Title: Vitis vinifera VIT_02s0109g00080 (Phosphoribulokinase)

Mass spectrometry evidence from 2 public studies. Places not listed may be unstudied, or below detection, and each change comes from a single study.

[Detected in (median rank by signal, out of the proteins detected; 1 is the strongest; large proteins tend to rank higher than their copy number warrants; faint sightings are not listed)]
• leaf — rank 24 of 2900 (1 study)
• leaf (Vitis vinifera with Grapevine red blotch virus) — rank 30 of 3000 (1 study)
• young leaf — rank 48 of 2400 (1 study)
• young leaf (Vitis vinifera with Grapevine red blotch virus) — rank 54 of 2400 (1 study)
• leaf petiole — rank 240 of 3900 (1 study)
• leaf petiole (Vitis vinifera with Grapevine red blotch virus) — rank 280 of 4000 (1 study)
• berry mesocarp — rank 390 of 1400 (1 study)

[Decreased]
• veraison vs pre-veraison — berry mesocarp of Niagara Rosada grapevine — 14× (n=3)